Tamm41 Phosphatidate cytidylyltransferase, mitochondrial in Mus musculus [Q3TUH1]

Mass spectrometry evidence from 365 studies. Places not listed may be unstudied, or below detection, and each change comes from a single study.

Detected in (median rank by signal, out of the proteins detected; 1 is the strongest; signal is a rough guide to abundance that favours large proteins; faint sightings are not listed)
- Th17 cells; rank 970 of 6000 (1 study)
- late 2-cell embryo; rank 1000 of 5200 (2 studies, 950 to 1100)
- hepatoma cells; rank 1400 of 8600 (1 study)
- Hepa 1-6 cells; rank 1300 of 7800 (1 study)
- late 1-cell embryo; rank 1100 of 5200 (2 studies, 1000 to 1100)
- sperm; rank 980 of 4200 (3 studies, 970 to 2000)
- MII oocytes; rank 1100 of 5200 (2 studies, 1000 to 1200)
- spermatogonia; rank 1500 of 5900 (2 studies, 1300 to 1700)
- intestinal crypts; rank 1200 of 4100 (1 study)
- colon (Mus musculus with Citrobacter rodentium); rank 1300 of 4700 (1 study)
- gastric epithelial cells; rank 1300 of 4400 (1 study)
- cancer-associated fibroblasts; rank 1500 of 5500 (1 study)
- LM3 cells; rank 1700 of 5800 (1 study)
- glomerulus; rank 2100 of 7400 (2 studies, 1300 to 2900)
- E0771 cells; rank 2000 of 6000 (1 study)
- IMG microglial cells; rank 2200 of 7700 (2 studies, 2200 to 2300)
- embryo; rank 1900 of 5400 (2 studies, 1500 to 2300)
- oocytes; rank 1600 of 3600 (4 studies, 870 to 2200)
- intestinal organoids; rank 1900 of 5300 (2 studies, 1700 to 2200)
- Pfa1 embryonic fibroblasts; rank 1200 of 1900 (1 study)
- hematopoietic progenitor cells; rank 2200 of 6600 (1 study)
- cortex; rank 2200 of 6700 (1 study)
- cardiomyocytes; rank 2100 of 5800 (2 studies, 1800 to 2400)
- neural retina; rank 2200 of 6200 (2 studies, 1700 to 2700)
- primary neurons; rank 2700 of 9200 (1 study)
- neuroblastoma tumor; rank 2500 of 8200 (2 studies, 2300 to 2700)
- intestinal epithelial cells; rank 2400 of 7300 (1 study)
- GT1-7 cells; rank 1800 of 3700 (1 study)
- EpH4 cells; rank 1200 of 1800 (1 study)
- thalamus; rank 2700 of 8800 (1 study)
- thymus; rank 2600 of 7800 (3 studies, 2300 to 4000)
- naive CD4+ T cells; rank 2000 of 4500 (1 study)
- immortalized bone marrow-derived macrophages; rank 2300 of 6300 (1 study)
- embryonic fibroblasts; rank 2400 of 6500 (16 studies, middle half 2100 to 2900)
- primary myoblasts; rank 2100 of 5000 (2 studies, 1800 to 2500)
- retinal progenitor cells; rank 2100 of 4700 (1 study)
- full-grown oocytes; rank 1800 of 3400 (1 study)
- CGR8 cells; rank 2400 of 6000 (1 study)
- hippocampal neurons; rank 2600 of 7300 (2 studies, 2000 to 3200)
- head; rank 2400 of 5800 (1 study)
- spermatocytes; rank 2600 of 7000 (1 study)
- cortical neurons; rank 2300 of 5500 (5 studies, 1500 to 2900)
- small intestine epithelium; rank 2200 of 4900 (1 study)
- heart; rank 2100 of 4300 (18 studies, middle half 1800 to 2900)
- embryo head; rank 2700 of 7400 (1 study)
- brain endothelial cells; rank 2600 of 6400 (2 studies, 2300 to 2800)
- J774A.1 cells; rank 2500 of 5900 (1 study)
- round spermatids; rank 2600 of 6100 (2 studies, 2500 to 2600)
- cerebral cortex; rank 2700 of 6600 (9 studies, middle half 2500 to 3600)
- marginal zone B cells; rank 2300 of 4900 (1 study)
- splenic marginal zone B cells; rank 2300 of 4900 (1 study)
- CD4+ T cells; rank 2800 of 7100 (7 studies, 1600 to 3200)
- adipose tissue; rank 2700 of 6500 (1 study)
- cerebellum; rank 2700 of 6500 (4 studies, 2400 to 3100)
- fibroblasts; rank 2700 of 6400 (2 studies, 2100 to 3300)
- brown adipose tissue; rank 2300 of 4700 (7 studies, 1600 to 3600)
- pancreas; rank 2900 of 7400 (2 studies, 2800 to 3000)
- ML-1 cells; rank 2800 of 7000 (1 study)
- heart left ventricle; rank 2300 of 4700 (2 studies, 2100 to 2500)
- KP-1 cells; rank 2000 of 3600 (1 study)
- fetal liver HSPCs; rank 2100 of 3800 (1 study)
- immortalized macrophages; rank 2400 of 4900 (1 study)
- reprogrammed hepatocytes; rank 2100 of 3800 (1 study)
- right ventricle; rank 2400 of 4900 (3 studies, 2300 to 2800)
- oocytes and preimplantation embryos; rank 1800 of 2600 (1 study)
- skeletal muscle; rank 2700 of 6100 (2 studies, 1900 to 3600)
- Purkinje cells; rank 1800 of 2600 (1 study)
- nucleus accumbens; rank 2600 of 5400 (1 study)
- Pfa1 cells; rank 2200 of 4100 (1 study)
- Y1 cells; rank 2100 of 3400 (1 study)
- B16-F10 cells; rank 3000 of 7400 (1 study)
- kidney medullary cells; rank 2300 of 4200 (1 study)
- soleus muscle; rank 2400 of 4600 (2 studies, 2400 to 2500)
- dentate gyrus; rank 2500 of 4700 (1 study)
- C2C12 myotubes; rank 2600 of 5300 (2 studies, 1500 to 3800)
- ovary; rank 3200 of 7900 (1 study)
- testis; rank 3200 of 7800 (4 studies, 2200 to 4500)
- spinal cord macrophages; rank 3300 of 8400 (1 study)
- embryonic cerebral cortex; rank 2900 of 6200 (2 studies, 2400 to 3300)
- BMA3.1A7 cells; rank 2700 of 5500 (1 study)
- naive CD8+ T cells; rank 2500 of 4700 (2 studies, 2400 to 2600)
- colon epithelial cells; rank 2800 of 5800 (4 studies, 2100 to 3800)
- right atrium; rank 2700 of 5500 (2 studies, 2500 to 3000)
- retina; rank 3000 of 6700 (4 studies, 2200 to 5300)
- distal colon; rank 2800 of 6000 (1 study)
- mIMCD-3 cells; rank 2600 of 5100 (2 studies)
- kidney tubules; rank 2900 of 6100 (2 studies, 2600 to 3100)
- T cells; rank 2900 of 6100 (3 studies, 1900 to 3600)
- left ventricle; rank 2600 of 4900 (4 studies, 2200 to 2900)
- hippocampus; rank 2600 of 5000 (23 studies, middle half 2300 to 3000)
- pluripotent stem cells; rank 3100 of 7000 (1 study)
- brain; rank 2900 of 6000 (22 studies, middle half 2600 to 3200)
- Neuro-2a cells; rank 3100 of 6900 (3 studies, 820 to 3400)
- CD8+ T cells; rank 3100 of 6800 (10 studies, middle half 2700 to 3500)
- RAW264.7 cells; rank 2900 of 5700 (2 studies, 2500 to 3200)
- left atrium; rank 2700 of 5300 (2 studies, 2500 to 3000)
- preosteoclasts; rank 2800 of 5600 (1 study)
- splenic red pulp macrophages; rank 3100 of 6400 (1 study)
- prefrontal cortex; rank 3000 of 6300 (2 studies, 2600 to 3500)
- bone marrow-derived macrophages; rank 3100 of 6300 (5 studies, 2000 to 4500)
- pancreatic cancer cells; rank 3300 of 7100 (1 study)
- embryonic stem cells; rank 2800 of 5300 (20 studies, middle half 2300 to 3200)
- lymph node T cells; rank 3200 of 7000 (1 study)
- N9 microglia; rank 3100 of 6300 (1 study)
- activated B cells; rank 3400 of 7800 (2 studies, 3300 to 3600)
- hypothalamus; rank 3300 of 7100 (3 studies, 2900 to 4100)
- KPK cells; rank 2400 of 3700 (1 study)
- ileum; rank 3100 of 6100 (1 study)
- NSC-34 cells; rank 3200 of 6300 (1 study)
- proximal colon; rank 3100 of 5900 (1 study)
- LLC cells; rank 2900 of 5500 (1 study)
- peritoneal macrophages; rank 3300 of 6800 (1 study)
- thoracic aorta; rank 3600 of 7900 (1 study)
- blood progenitor cells; rank 3700 of 8300 (1 study)
- small cell lung cancer cells; rank 3100 of 5700 (1 study)
- spinal cord stem cell cultures; rank 2900 of 4900 (1 study)
- colon epithelium (Mus musculus with Citrobacter rodentium); rank 3300 of 6300 (1 study)
- cultured microglia; rank 3400 of 7000 (1 study)
- cytotoxic T cells; rank 3300 of 6600 (5 studies, 3200 to 3900)
- MEF cells; rank 3000 of 5100 (1 study)
- stomach; rank 3600 of 7700 (3 studies, 2700 to 4000)
- hepatocytes; rank 3500 of 7100 (2 studies, 3000 to 4000)
- spleen B cells; rank 3200 of 5900 (2 studies, 2900 to 3500)
- BV-2 cells; rank 3300 of 6200 (3 studies, 2900 to 4200)
- C2C12 cells; rank 3300 of 6100 (2 studies, 3100 to 3400)
- AML cells; rank 3100 of 5600 (1 study)
- bone marrow pro/pre-B cells; rank 2700 of 4200 (1 study)
- paw skin; rank 3500 of 6900 (2 studies, 3300 to 3800)
- B16 cells; rank 3100 of 5600 (1 study)
- anterior presomitic mesoderm; rank 3700 of 7500 (1 study)
- muscle stem cells; rank 3300 of 5900 (2 studies, 2500 to 4000)
- spleen; rank 3800 of 7800 (8 studies, middle half 3500 to 4200)
- microglia; rank 3600 of 7000 (5 studies, 3300 to 4300)
- striatum; rank 3200 of 5400 (6 studies, 2600 to 4100)
- quadriceps muscle; rank 2800 of 4200 (2 studies, 2100 to 3500)
- Th2 cells; rank 3700 of 7200 (2 studies, 3700 to 3800)
- kidney; rank 3300 of 5700 (13 studies, middle half 2600 to 3600)
- pancreatic islets; rank 4100 of 8500 (2 studies, 3800 to 4300)
- NIH-3T3 cells; rank 3300 of 5700 (3 studies, 2900 to 3900)
- cortical neurons (Mus musculus with West Nile virus); rank 3100 of 4800 (1 study)
- mini-oocytes; rank 3500 of 6000 (1 study)
- kidney glomerulus; rank 4200 of 8800 (1 study)
- cultured hippocampal neurons; rank 3000 of 4400 (1 study)
- cortical GFP-negative cells; rank 3100 of 4700 (1 study)
- colon; rank 4200 of 8800 (3 studies, 3500 to 4700)
- large intestine; rank 3800 of 7300 (1 study)
- natural killer cells; rank 3100 of 4600 (1 study)
- activated CD4+ T cells; rank 3200 of 4800 (1 study)
- dorsal root ganglion; rank 4300 of 8800 (2 studies, 4100 to 4500)
- spinal cord neural stem cells; rank 3300 of 5400 (1 study)
- posterior presomitic mesoderm; rank 3900 of 7400 (1 study)
- gastruloids; rank 3300 of 5000 (1 study)
- liver; rank 3900 of 6800 (19 studies, middle half 3600 to 4400)
- bone marrow inflammatory monocytes; rank 3800 of 6700 (1 study)
- B cells; rank 3900 of 6800 (2 studies, 3300 to 4500)
- somites; rank 4100 of 7500 (1 study)
- activated splenocytes; rank 3400 of 5000 (1 study)
- lung; rank 4000 of 7000 (9 studies, middle half 3700 to 4500)
- Ba/F3 cells; rank 3700 of 5700 (1 study)
- forebrain; rank 4300 of 7600 (1 study)
- intestine; rank 3900 of 6200 (2 studies, 3100 to 4800)
- gonadal white adipocytes; rank 4400 of 7600 (1 study)
- subcutaneous white adipose tissue; rank 4200 of 6900 (2 studies, 3100 to 5300)
- MIN6 cells; rank 4700 of 8300 (1 study)
- sciatic nerve; rank 4200 of 6800 (2 studies, 3700 to 4800)
- MH22a cells; rank 4100 of 6300 (1 study)
- subcutaneous adipose tissue; rank 4900 of 8700 (1 study)
- small intestine; rank 4100 of 6000 (2 studies, 3600 to 4600)
- diaphragm; rank 4200 of 6100 (1 study)
- forearm bone; rank 4400 of 6400 (1 study)
- mast cells; rank 4400 of 6600 (1 study)
- glomeruli; rank 5500 of 9700 (1 study)
- visceral adipose tissue; rank 5300 of 8700 (1 study)

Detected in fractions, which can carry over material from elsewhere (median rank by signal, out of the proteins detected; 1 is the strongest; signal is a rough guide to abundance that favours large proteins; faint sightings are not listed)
- GT1-7 cells, mitochondria; rank 470 of 3400 (1 study)
- heart, mitochondria; rank 500 of 3000 (1 study)
- GT1-7 cells, light organelle pellet; rank 680 of 3500 (1 study)
- brown adipocytes, mitochondria; rank 790 of 3200 (1 study)
- hippocampus, synaptosomes; rank 1300 of 8100 (1 study)
- heart left ventricle, soluble fraction; rank 1100 of 5500 (1 study)
- cerebral cortex, synaptosomes; rank 1400 of 8100 (1 study)
- bone marrow, membranes; rank 1500 of 8500 (1 study)
- brown adipose tissue, mitochondria; rank 1100 of 4300 (1 study)
- brain microvessels, microvascular fragments; rank 2000 of 9100 (1 study)
- embryonic stem cells, nucleus; rank 1700 of 6700 (1 study)

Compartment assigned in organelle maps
- mitochondrion; cortical neurons, E14TG2a cells

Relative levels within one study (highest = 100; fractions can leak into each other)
- brain 100, stomach 64, kidney 63, large intestine 61, down to gonadal adipose tissue 37
- fractions of 4T1 cells: blebbisomes 100, motile vesicles 21, 2800 g pellet 12, large extracellular vesicles 7

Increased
- Ant2 knockout vs wild type — CD8 T cells from spleen of mice — quantified only in Ant2 knockout (n=5)
- CYLD-deficient vs wild-type, day 3 of reprogramming — mouse embryonic fibroblasts and early iPSC colonies during reprogramming with Yamanaka factors — 1.5x (n=3)
- CYLD-deficient vs wild-type, day 4 of reprogramming — mouse embryonic fibroblasts and early iPSC colonies during reprogramming with Yamanaka factors — 1.7x (n=3)
- Clpp knockout vs control, both with non-targeting siRNA — immortalized mouse embryonic fibroblasts — quantified only in CLPP KO (n=3)
- Lonp1 siRNA knockdown (48 h) vs non-targeting siRNA — immortalized mouse embryonic fibroblasts — quantified only in LONP1 KD (n=3)
- Mterf4 knockout vs control — Percoll-purified mitochondria from hearts of mice — 2.2x (n=4)
- DEN-induced tumor vs nontumor tissue of DEN-treated mice — mitochondria isolated from liver of adult C3H/HeJ mice — 2.8x (n=9)
- NPLC0393 vs no NPLC0393, both with CCl4 — liver of male C57BL/6 mice — 1.6x (n=3)
- liver-specific Lonp1 knockout vs wild type — liver of mice — 2.1x (n=3)
- osmotic stress (sucrose 450 mosm/L, 24 h) vs control medium, both mock transfected — mouse embryonic fibroblast (MEF) cells — 2.1x (n=5)
- Mfn2 knockout vs control, at 8 weeks — YFP-high sorted Purkinje neurons of mice — 1.7x (n=3)
- cold (5 °C) vs thermoneutral (30 °C), 3 weeks — subcutaneous white adipose tissue of male C57BL/6J mice — 1.7x (n=5)

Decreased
- anti-CD40 (40 h) vs naive — B cells purified from lymph nodes of adult C57BL/6 mice — 1.7x (n=3)
- blastocyst vs full-grown oocyte — blastocysts from C57BL/6J female x PWK/PhJ male mice, cultured in vitro from 8-cell embryos vs full-grown oocytes of C57BL/6J female mice — quantified only in Full-grown oocyte (n=2)
- sorafenib vs DMSO — C2C12 mouse myotubes — 3.2x (n=3)
- homozygous BACE1 D289N knock-in vs heterozygous knock-in — primary cortical neurons from E16 mouse embryos, cultured 6 days in vitro — 1.5x (n=5)
- Usp30 knockout vs wild type, IL-2 maintained — in vitro activated cytotoxic T lymphocytes from mouse, maintained in IL-2 — 3.6x (n=4)
- Usp30 knockout vs wild type, both restimulated with anti-CD3 for 4.5 h — in vitro activated cytotoxic T lymphocytes from mouse, maintained in IL-2 — 3.4x (n=4)
- Usp30 knockout vs wild type, both restimulated with anti-CD3 for 4.5 h plus cycloheximide — in vitro activated cytotoxic T lymphocytes from mouse, maintained in IL-2 — 3.9x (n=4)
- Lonp1 siRNA knockdown vs non-targeting siRNA, both in Clpp knockout cells — immortalized mouse embryonic fibroblasts — quantified only in CLPP KO (n=3)
- 24 h of epiblast-like cell induction vs untreated — mouse embryonic stem cells (E14TG2a) differentiated towards epiblast-like cells — 1.8x (n=4)
- 48 h of epiblast-like cell induction vs untreated — mouse embryonic stem cells (E14TG2a) differentiated towards epiblast-like cells — 1.9x (n=4)
- 72 h of epiblast-like cell induction vs untreated — mouse embryonic stem cells (E14TG2a) differentiated towards epiblast-like cells — 2x (n=4)
- serum/LIF steady state vs 2iL ground state — mouse E14Tg2a embryonic stem cells — 2.4x (n=3)
- 2iL to serum/LIF for 1 day vs 2iL — mouse E14Tg2a embryonic stem cells — 2.4x (n=3)
- 2iL to serum/LIF for 3 days vs 2iL — mouse E14Tg2a embryonic stem cells — 2.9x (n=3)
- 2iL to serum/LIF for 7 days vs 2iL — mouse E14Tg2a embryonic stem cells — 1.9x (n=3)
- 48 h vs 0 h — mouse embryonic stem cell-derived gastruloids — 1.7x (n=3)
- heterozygous Chchd10 mutant knock-in vs wild type — heart tissue of mice — 1.5x (n=4)
- GLP-1RA/tesaglitazar conjugate vs vehicle — hypothalamus of male diet-induced obese C57BL/6J mice — 1.5x (n=5)
- IgE and IL-4 vs untreated — cultured primary mouse mast cells — 1.5x (n=4)
- Pkp2 conditional knockout vs control — right ventricle of mice — 1.5x (n=5)

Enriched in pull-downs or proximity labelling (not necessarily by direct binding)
- FLAG-Eif4a2 PTC pull-down vs empty FLAG vector — anti-FLAG pull-downs from Eif4a2-knockout mouse embryonic stem cells — quantified only in Eif4a2 PTC (n=3)
- RACK2 pull-down vs beads without RACK2, both with 10 uM KIKIC peptide — pull-downs with avidin beads from mouse liver lysate — 2.2x (n=2)

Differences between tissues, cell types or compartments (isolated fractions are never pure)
- dorsal spinal cord vs dorsal root ganglia — Mus musculus — 1.8x higher (n=6)
- kidney vs brain — Mus musculus — 1.3x lower (n=2)
- liver vs brain — Mus musculus — 1.6x lower (n=2)
- nucleus vs cytosol — mouse neural stem cells — 1.7x higher (n=4)

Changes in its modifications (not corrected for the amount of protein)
- Y320 phosphotyrosine (Q3TUH1): Fgfr2 lacking exon 18 vs full-length Fgfr2 — mouse NMuMG mammary epithelial cells stably expressing the indicated construct — 1.7x lower (n=3)